Title: Large ribosomal subunit protein uL30 (rpl-7) in Neurospora crassa

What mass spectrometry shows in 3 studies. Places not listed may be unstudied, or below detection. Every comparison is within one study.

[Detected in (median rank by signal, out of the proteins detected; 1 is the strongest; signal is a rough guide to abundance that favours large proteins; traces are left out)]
cultured cells | no. 75 of 3200 (2 studies, 64 to 86)
mycelium | no. 210 of 3600 (1 study)
conidia | no. 300 of 3600 (1 study)